# Arl6ip4 ADP-ribosylation factor-like protein 6-interacting protein 4 in Rattus norvegicus

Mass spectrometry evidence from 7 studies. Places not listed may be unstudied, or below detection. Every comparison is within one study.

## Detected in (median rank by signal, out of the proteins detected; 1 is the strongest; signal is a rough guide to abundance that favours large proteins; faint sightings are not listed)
- INS-1E cells | no. 3000 of 10000 (1 study)
- spinal cord | no. 2800 of 7100 (1 study)
- INS-1 cells | no. 2500 of 5000 (1 study)
- INS-1 832/13 cells | no. 2100 of 3200 (1 study)
- cultured neuronal cells | no. 3200 of 6300 (1 study)
- neurointermediate lobe of pituitary | no. 3600 of 7000 (1 study)

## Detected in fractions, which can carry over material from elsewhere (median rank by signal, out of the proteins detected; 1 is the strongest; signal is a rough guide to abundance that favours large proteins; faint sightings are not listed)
- INS-1E cells, nucleus | no. 460 of 9300 (1 study)

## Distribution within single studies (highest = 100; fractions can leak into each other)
- fractions of INS-1E cells: nucleus 100, whole 6, membranes 4, cytoplasm 1

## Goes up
- liver microsomal fraction of adult male Wistar rats; morphine (10 mg/kg daily, 10 days) vs saline control: 2.3x (n=3)

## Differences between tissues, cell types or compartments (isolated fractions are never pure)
- Rattus norvegicus INS-1E cells; cytoplasm vs total lysate: 18x lower (n=3)
- Rattus norvegicus INS-1E cells; membrane fraction vs total lysate: 1.8x lower (n=3)
- Rattus norvegicus INS-1E cells; nucleus vs total lysate: 15x higher (n=3)